Nucleoside-specific outer membrane channel protein Tsx (PP_4293) in Pseudomonas putida

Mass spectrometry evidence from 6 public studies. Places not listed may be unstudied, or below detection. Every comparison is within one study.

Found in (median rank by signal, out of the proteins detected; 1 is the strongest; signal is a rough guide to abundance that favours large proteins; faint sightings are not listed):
  cultured cells	rank 1200 of 2300 (6 studies, 420 to 1600)

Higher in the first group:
  isoprenol vs no isoprenol, in Pseudomonas putida KT2440 strain HGL0500 cultured in M9 glucose medium: 4.2× (n=3)

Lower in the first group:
  isoprenol vs no isoprenol, in Pseudomonas putida KT2440 strain HGL0640 cultured in M9 glucose medium: 2.3× (n=3)
  CRISPRi of PP_0812, PP_0815 vs control strain, in Pseudomonas putida KT2440 isoprenol-producing CRISPRi strains: 1.7× (n=3)
  CRISPRi PP_0368+PP_0812+PP_0813+PP_0815 vs control strain, in Pseudomonas putida KT2440 CRISPRi strains engineered for isoprenol production: 1.8× (n=3)
  30 mM NaF vs no NaF in PP_3125 deletion, in Pseudomonas putida KT2440 cells in early exponential growth: 4.1× (n=3)
  0.2 mM NaF vs no NaF in crcB deletion, in Pseudomonas putida KT2440 cells in early exponential growth: 4.1× (n=3)
  50 uM PQQ vs DMSO, start-phase culture, in Pseudomonas putida KT2440 cells: 1.8× (n=4)
  acetate vs glucose as sole carbon source, in rhamnolipid-producing Pseudomonas putida JAG1 (KT2440 derivative) cells grown in M9 mineral medium: 1.7× (n=5)